## Canis lupus TXN2 – Thioredoxin 2 [E2RDT8]

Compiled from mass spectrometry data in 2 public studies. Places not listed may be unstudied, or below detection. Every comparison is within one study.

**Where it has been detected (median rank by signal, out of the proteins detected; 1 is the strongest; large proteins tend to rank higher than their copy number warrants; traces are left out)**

  endothelial colony-forming cells	rank 1700 of 7200 (1 study)

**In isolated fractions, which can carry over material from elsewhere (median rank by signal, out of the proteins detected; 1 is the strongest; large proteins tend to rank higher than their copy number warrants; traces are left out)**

  cecum, mucus	rank 610 of 2700 (1 study)
  jejunum, mucus	rank 700 of 3500 (1 study)
  proximal colon, mucus	rank 700 of 3200 (1 study)
  duodenum, mucus	rank 750 of 3300 (1 study)
  distal colon, mucus	rank 780 of 3600 (1 study)
  ileum, mucus	rank 810 of 3100 (1 study)